## dpf-2, Dipeptidyl peptidase family member 2 in Caenorhabditis elegans [Q18253]

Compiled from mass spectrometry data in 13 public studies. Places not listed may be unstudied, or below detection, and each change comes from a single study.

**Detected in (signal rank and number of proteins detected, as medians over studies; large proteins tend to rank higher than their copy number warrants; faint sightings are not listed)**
• adult worm: rank 1200 of 1900 (1 study)
• whole organism: rank 2300 of 4000 (4 studies, 530 to 3600)
• gravid adult: rank 2200 of 3400 (1 study)
• whole body: rank 2800 of 5300 (4 studies, 1400 to 3600)
• whole animal: rank 3200 of 5500 (2 studies, 3200 to 3300)

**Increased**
• adult day 10 vs adult day 1 — single whole adult Caenorhabditis elegans worms — 3.6-fold (n=10)
• adult day 5 vs adult day 1 — single whole adult Caenorhabditis elegans worms — 2-fold (n=11)
• adult day 10 vs adult day 5 — single whole adult Caenorhabditis elegans worms — 1.7-fold (n=10)
• day 5 vs day 1 of adulthood, wild type — whole adult C. elegans worms — 2-fold (n=4)
• day 15 vs day 1 of adulthood, wild type — whole adult C. elegans worms — 3.8-fold (n=4)
• tif-1A RNAi vs control RNAi at adult day 12 — whole adult Caenorhabditis elegans worms fed E. coli HT115 — 2.3-fold (n=5)
• adult day 12 vs adult day 2, both control RNAi — whole adult Caenorhabditis elegans worms fed E. coli HT115 — 1.8-fold (n=5)
• cisplatin (300 ug/ml, 6 h) vs untreated — 1-day-old adult Caenorhabditis elegans wild-type worms — 1.7-fold (n=4)

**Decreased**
• ncl-1 RNAi vs control RNAi at adult day 12 — whole adult Caenorhabditis elegans worms fed E. coli HT115 — 1.7-fold (n=5)
• rpn-6 RNAi vs empty vector RNAi — whole day 5 adult Caenorhabditis elegans worms — 1.9-fold (n=3)